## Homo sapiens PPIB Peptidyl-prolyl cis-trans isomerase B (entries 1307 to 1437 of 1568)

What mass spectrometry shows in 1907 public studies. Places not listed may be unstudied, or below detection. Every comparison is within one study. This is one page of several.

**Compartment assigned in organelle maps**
• endoplasmic reticulum	U2OS cells, Flp-In 293 cells, MRC-5 cells, fibroblasts, HFFF2 cells, liver, HEK293 cells, SGBS adipocytes, THP-1 cells, iNeurons, CFBE41o- cells, A549 cells

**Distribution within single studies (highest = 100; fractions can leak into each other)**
• hCMEC/D3 cells crude membranes 100, hCMEC/D3 cells plasma membrane 72, HBMEC/ciB cells crude membranes 66, HBMEC/ciB cells plasma membrane 49
• HCC1569 cells 100, BT-549 cells 59, SK-BR-3 cells 44, HCC1187 cells 41, down to LCC2 cells 36
• MDA-MB-453 cells 100, SUM185PE cells 82, HCC1937 cells 67, BT-549 cells 65, down to MDA-MB-468 cells 55
• hepatocytes 100, Kupffer cells 55, hepatic stellate cells 53, liver sinusoidal endothelial cells 29
• foreskin fibroblasts 100, induced pluripotent stem cells 42, embryoid bodies 36
• HT-29 cells 100, RKO cells 57, induced pluripotent stem cells 54
• foreskin fibroblasts 100, embryonic stem cells 48, embryoid bodies 45
• foreskin fibroblasts 100, embryoid bodies 64, embryonic stem cells 55
• Caki-1 cells 100, Caki-2 cells 97, ACHN cells 65, ECRF24 cells 57, down to A-498 cells 44
• BV-173 cells cell surface 100, EBV B lymphoblastoid cells cell surface 46, TOM-1 cells cell surface 39, SUP-B15 cells cell surface 39, down to REH cells cell surface 8
• THP-1 cells 100, HL-60 cells 91, ML-2 cells 83, MM6 cells 82, down to RS4;11 cells 28
• RPMI-7951 cells 100, SK-MEL-3 cells 65, G-361 cells 57, A375 cells 55, down to SK-MEL-1 cells 30
• TANOUE cells 100, TALL-104 cells 75, CCRF-SB cells 66, NALM-6 cells 60, down to P12-ICHIKAWA cells 26
• foreskin fibroblasts 100, 2102Ep cells 34, embryonic stem cells 26
• MKN cells 100, HFE cells 54, NUGC cells 43
• fractions of trophectoderm stem cells: whole 100, nanovesicles 79, extracellular vesicles 41
• SK-N-AS cells 100, CAL-33 cells 51, HEK293T cells 33, Jurkat cells 33
• U2OS cells 100, RPE1 cells 81, HCT116 cells 67, HEK293T cells 51
• PLC/PRF/5 cells 100, HepG2 cells 59, HuH-6 cells 50, SNU-182 cells 46, down to HuH-1 cells 19
• A431 cells 100, LPS141 cells 98, SK-MEL-147 cells 93, NCI-H2030 cells 87, down to Jurkat cells 31
• cancer-associated fibroblasts culture medium 100, lung cancer cell lines culture medium 90, colorectal cancer cell lines culture medium 79, pancreatic cancer cell lines culture medium 53
• Panc 10.05 cells 100, SW1990 cells 81, PANC-1 cells 50, MIA PaCa-2 cells 44, down to AsPC-1 cells 33
• LNCaP cells 100, HepG2 cells 67, RKO cells 60, A549 cells 56, down to Jurkat cells 9
• PLC/PRF/5 cells 100, HepG2 cells 60, Huh-6 cells 50, SNU-182 cells 46, down to HuH-1 cells 19
• NCI-H1437 cells culture medium 100, NCI-H1975 cells culture medium 53, NCI-H23 cells culture medium 34
• GIN28 cells 100, GIN8 cells 52, astrocytes 49, GIN31 cells 44
• pancreatic stellate cells 100, PANC-1 and stellate cell co-culture 47, PANC-1 cells 31
• pancreatic stellate cells 100, PANC-1 and stellate cell co-culture 53, PANC-1 cells 41
• CaOV3 cells 100, NIH:OVCAR-3 cells 73, OVSAHO cells 72, A2780 cells 52, down to JHOC-5 cells 32
• fractions of neural stem cells: nucleus 100, whole 51, cytosol 43
• T47D cells mitochondria 100, MCF-12F cells mitochondria 49, MDA-MB-231 cells mitochondria 38
• MCF10A cells 100, BT-549 cells 77, MDA-MB-231 cells 37
• fractions of HEK293T cells: REEP5-positive ER membrane vesicles 100, microsomes 14, whole 5
• fractions of HEK293T cells: SEC61b-positive ER membrane vesicles 100, microsomes 20, whole 6
• fractions of aorta: whole extract 100, anion exchange late peak 17, anion exchange early peak 14
• fractions of aorta: heparin cation exchange peak 100, whole extract 5, anion exchange late peak 1
• fractions of MDA-MB-231 cells: motile vesicles 100, blebbisomes 54, large extracellular vesicles 33, small extracellular vesicles 5

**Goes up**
• human 1BR3-hTERT immortalized fibroblasts | 6 Gy irradiation (48 h) vs untreated, in PBRM1 knockout cells | 1.6× (n=2)
• human 22Rv1 prostate cancer cells | PeS-9 (4 µM, 4 h) vs DMSO vehicle | 1.5× (n=3)
• human 22Rv1 prostate cancer cells | PeS-9 (4 µM, 48 h) vs DMSO vehicle | 1.6× (n=3)
• human 22Rv1 prostate cancer cells vs human RWPE-1 benign prostate epithelial cells | 22Rv1 prostate cancer cells vs benign RWPE-1 cells, both in MEM | 3.3× (n=3)
• human A375 melanoma cells | vemurafenib (24 h) vs untreated | 1.5× (n=3)
• human A375 melanoma cells | CR-1-31-B (10 nM, 36 h) vs DMSO | 1.8× (n=4)
• human A549 cells | PR8 wild-type influenza A virus infection vs mock | 1.5× (n=6)
• human A673 Ewing sarcoma cells with doxycycline-inducible EWSR1-FLI1 shRNA | doxycycline-induced EWSR1-FLI1 knockdown vs untreated | 2.2× (n=3)
• albumin-depleted amniotic fluid from pregnant women | about 31-33 weeks vs about 20 weeks of gestation | 1.7× (n=7)
• albumin-depleted amniotic fluid from pregnant women | about 31-33 weeks vs about 26 weeks of gestation | 1.4× (n=7)
• ascending colon biopsies from pediatric patients | ulcerative colitis affected area vs control | 1.7× (n=30)
• human ASC/TERT1 adipose-derived mesenchymal stem cells carrying an empty vector | osteogenic induction for 14 days vs growth medium (day 0), mock control cells | 1.6× (n=3)
• primary B cells isolated from human peripheral blood and cultured | EBV infection (14 days) vs uninfected | 1.6× (n=3)
• primary B cells isolated from human peripheral blood and cultured | EBV infection (28 days) vs uninfected | 1.8× (n=3)
• sorted CD14++CD16- classical blood monocytes of adults | ARDS vs healthy control | 2.7× (n=4)
• blood plasma fractions of elderly patients after depletion of abundant proteins | activated platelet-rich plasma vs platelet-poor plasma | 43× (n=32)
• human bone marrow reticulocytes vs human circulating reticulocytes isolated from peripheral blood | bone marrow (immature) reticulocytes vs circulating reticulocytes | 1.9× (n=4)
• extracellular vesicles released by primary human brain microvascular endothelial cells grown in culture | 50 µM morphine (24 h) vs untreated | 1.6× (n=3)
• extracellular vesicles released by primary human brain microvascular endothelial cells grown in culture | 100 µM morphine (24 h) vs untreated | 1.8× (n=3)
• surgically resected breast tissue from patients with triple-negative breast cancer | triple-negative breast tumor vs matched adjacent non-tumor tissue | 1.8× (n=9)
• cultured human cells (FamC set) | Torin plus ATR inhibitor vs Torin alone | 1.4× (n=4)
• cultured human cells | STM METTL3 inhibitor vs DMSO | 1.6× (n=4)
• serum-free conditioned medium (secretome) of human DLD1 colorectal cancer cells | TXNIP knockout vs non-targeting control | 1.7× (n=3)
• pan-cytokeratin-positive keratinocytes laser-microdissected from FFPE skin biopsies of people | toxic epidermal necrolysis vs healthy skin | 1.6× (n=5)
• esophageal biopsies from humans | Barrett's esophagus vs normal esophagus | 1.8× (n=5)
• human EW-22 Ewing sarcoma cells with doxycycline-inducible EWSR1-FLI1 shRNA | doxycycline-induced EWSR1-FLI1 knockdown vs untreated | 1.8× (n=3)
• human HaCaT keratinocytes | high-irradiance blue light vs dark control | 1.5× (n=3)
• human HAP1 cells | IFNα2a vs untreated, in USP18 knockout | 1.5× (n=3)
• human HCT116 colorectal cancer cells | CSC-enriched spheroids in serum-free 3D culture vs adherent parental cells in serum-containing medium | 2.5× (n=3)
• human Flp-In T-REx HEK293 cells inducibly expressing V5-FLAG-tagged GCase or empty vector | E326K GCase overexpression vs empty vector | 1.7× (n=2)
• human Flp-In T-REx HEK293 cells inducibly expressing V5-FLAG-tagged GCase or empty vector | L444P GCase overexpression vs empty vector | 1.5× (n=2)
• human HEK293T cells | MG132 vs DMSO in cysteine-free medium | 1.8× (n=4)
• human induced pluripotent stem cells undergoing hepatogenic differentiation | day 12 of hepatogenic differentiation vs day 0 undifferentiated | 1.9× (n=4)
• human induced pluripotent stem cells undergoing hepatogenic differentiation | day 12 of HC3X differentiation vs day 0 undifferentiated | 2.1× (n=4)
• human induced pluripotent stem cells undergoing hepatogenic differentiation | day 20 of HC3X differentiation vs day 0 undifferentiated | 1.7× (n=4)
• human HFFF-TERT fibroblasts, cell-surface glycoprotein enrichment | vaccinia virus infection (18 h) vs mock | 1.9× (n=2)
• human HT-1080 fibrosarcoma cells | RSL3 vs vehicle (DMSO) | 1.3× (n=3)
• human hTERT RPE-1 retinal pigment epithelial cells | ionizing radiation-induced senescence vs proliferating cells | 1.7× (n=4)
• NP-40-insoluble fraction of human IMR90 lung fibroblasts | replicative senescent vs proliferative, both ATP-supplemented | 1.7× (n=4)
• proliferative early-passage human IMR90 lung fibroblasts | Inflachromene (5 days) vs untreated | 1.5× (n=3)
• induced hepatocytes differentiated from human iPSCs in culture vs human induced pluripotent stem cells | induced hepatocytes vs iPSCs, both control | 1.6× (n=5)
• human H9 embryonic stem cell-derived induced neurons at day 20 of differentiation | ATG12 knockout vs wild type | 1.4× (n=4)
• laser-microdissected inner epidermis (excluding stratum corneum) of human skin biopsies | lesional vs non-lesional skin of psoriasis patients | 1.5× (n=8)
• laser-microdissected inner epidermis (excluding stratum corneum) of human skin biopsies | lesional psoriasis skin vs healthy control skin | 1.7× (n=8)
• human iPSC-derived cardiomyocytes | day 60 vs day 5 of maturation, cTnC D65A mutant | 2× (n=3)
• human iPSC-derived endothelial cells vs human induced pluripotent stem cells | iPSC-derived endothelial cells (day 21) vs undifferentiated iPSCs | 2.1× (n=3)
• human induced pluripotent stem cells differentiated into keratinocytes in culture | day 17 of differentiation vs day 0 | 1.6× (n=5)
• human NGN3-inducible iPSC-derived neurons (NGN3m line) differentiated in culture | day 5 vs day 0 of doxycycline-induced NGN3 differentiation | 1.6× (n=3)
• human Ff-I01 iPSCs differentiated into hepatocyte-like cells in 2D culture | day 4 of differentiation vs day 0 iPSCs | 2× (n=2)
• human Ff-I01 iPSCs differentiated into hepatocyte-like cells in 2D culture | day 7 of differentiation vs day 0 iPSCs | 2.1× (n=3)
• human Ff-I01 iPSCs differentiated into hepatocyte-like cells in 2D culture | day 9 of differentiation vs day 0 iPSCs | 1.6× (n=3)
• human Ff-I01 iPSCs differentiated into hepatocyte-like cells in 2D culture | day 11 of differentiation vs day 0 iPSCs | 2.3× (n=3); this study has 3 more such comparisons
• human Jurkat T cells | activation for 18 h vs unstimulated | 1.6× (n=3)
• human LNCaP prostate cancer cells vs human RWPE-1 benign prostate epithelial cells | LNCaP prostate cancer cells vs benign RWPE-1 cells, both in MEM | 1.9× (n=3)
• surgically resected lung tissue from lung adenocarcinoma patients | lung adenocarcinoma vs matched adjacent normal lung | 2.3× (n=22)
• human MCF10A cells | TGF-β1 (10 days) vs untreated | 1.4× (n=2)
• human MDA-MB-231 breast cancer cells | palbociclib (7 days) vs DMSO, in serum-containing medium | 1.6× (n=2)
• human MDA-MB-231 breast cancer cells | palbociclib (7 days) vs DMSO, serum-free medium for the last 24 h | 1.5× (n=3)
• serum-free culture medium of human MDA-MB-231 breast cancer cells | palbociclib (7 days) vs DMSO | 1.7× (n=3)
• human MHH-ES-1 Ewing sarcoma cells with doxycycline-inducible EWSR1-FLI1 shRNA | doxycycline-induced EWSR1-FLI1 knockdown vs untreated | 1.6× (n=3)
• human MM.1S multiple myeloma cells | E14 (1 µM, 18 h) vs DMSO | 1.8× (n=4)
• mitochondria isolated from human MOLM-13 Cas9-expressing leukemia cells | COX4I1 sgRNA vs control sgRNA | 1.4× (n=3)
• pancreatic cells differentiated in vitro from human embryonic stem cell line HUES8 | day 59 duct-like organoids vs day 13 pancreatic progenitors | 1.7× (n=3)
• human RD-ES Ewing sarcoma cells with doxycycline-inducible EWSR1-FLI1 shRNA | doxycycline-induced EWSR1-FLI1 knockdown vs untreated | 1.9× (n=3)
• human RPE1 cells arrested in G1 with palbociclib | palbociclib alone (enlarged) vs palbociclib plus Torin1 for 6 days | 1.4× (n=3)
• human RWPE-1 benign prostate epithelial cells | KSFM vs MEM culture medium in RWPE-1 cells | 1.6× (n=3)
• in vitro differentiated human SGBS adipocytes | 10 µM TBBPA vs DMSO (8 days) | 1.9× (n=4)
• in vitro differentiated human SGBS adipocytes | 10 µM TCBPA vs DMSO (8 days) | 1.6× (n=4)
• human SH-SY5Y neuroblastoma cells | retinoic acid in 10% FBS for 6 days vs undifferentiated | 1.8× (n=3)
• human SH-SY5Y neuroblastoma cells | retinoic acid then retinoic acid plus TPA in 10% FBS for 6 days vs undifferentiated | 2.5× (n=3)
• human SH-SY5Y neuroblastoma cells | retinoic acid then retinoic acid plus TPA in 3% FBS for 6 days vs undifferentiated | 2.2× (n=3)
• human SKBR3 cells | 10-fold excess cysteine vs complete medium (24 h) | 1.6× (n=3)
• skin biopsies of human volunteers and psoriasis patients | lesional vs normally looking skin of psoriasis patients | 1.6× (n=5)
• normal skin tissue adjacent to keloid scars from patients | keloid scar vs adjacent normal skin | 3.5× (n=6)
• patient-derived SU-DIPGXIII diffuse midline glioma cells | FB23-2 (8 µM, 24 h) vs DMSO | 2.5× (n=3)
• postoperative abdominal drain fluid from patients after pancreatic surgery | postoperative leakage vs no leakage, day 3 after surgery | 1.5× (n=14)
• laser-microdissected grey matter of temporal cortex from human post-mortem brain | semantic dementia vs non-demented controls | 2.5× (n=22)
• post-mortem middle temporal lobe grey matter from human donors | early-onset Alzheimer's disease vs age-matched cognitively unimpaired younger controls | 2× (n=11)
• PMA-differentiated human THP-1 macrophages | MVA infection (12 h) vs mock-infected (12 h) | 1.4× (n=2)
• PMA-differentiated human THP-1 macrophages | MVA infection with cytosine arabinoside (12 h) vs mock-infected (12 h) | 1.4× (n=2)
• human VCaP prostate cancer cells after 2 days in hormone-deprived medium | 1 nM R1881 for 28 h vs DMSO | 1.7× (n=3)
• human WERI-RB1 retinoblastoma cells | etoposide-resistant WERI-ETOR vs parental WERI-RB1 | 2.5× (n=5)

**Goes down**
• BRAF-inhibitor-resistant human A375R melanoma cells selected with PLX4032 vs human A375 melanoma cells | BRAF-inhibitor-resistant A375R vs parental A375, both DMSO-treated | 1.8× (n=4)
• human acute myeloid leukaemia cells | TGS1 knockdown vs control shRNA | 1.6× (n=3)
• human bone marrow mesenchymal stem cells (hBMSCs) cultured on porous Ti-6Al-4V scaffolds for 24 h | TNT10 nanotube surface vs untreated titanium scaffold | 2.1× (n=3)
• human carotid artery tissue | complicated lesion vs atheromatous plaque | quantified only in Atheroma (n=5)
• chronically stimulated human primary CD8+ T cells expanded in culture | TWS119 (7 µmol/L) vs DMSO | 1.6× (n=3)
• human cerebral organoids derived from stem cells | day 25 vs day 0 of differentiation | 1.8× (n=4)
• human cerebral organoids derived from stem cells | day 43 vs day 0 of differentiation | 1.6× (n=4)
• human cerebral organoids derived from stem cells | day 70 vs day 0 of differentiation | 1.9× (n=4)
• human cerebral organoids derived from stem cells | day 120 vs day 0 of differentiation | 1.8× (n=4)
• cerebrospinal fluid from human donors | 1% blood spike-in vs no blood | 3.4× (n=4)
• cerebrospinal fluid from human patients | subarachnoid hemorrhage vs control | 1.8× (n=4)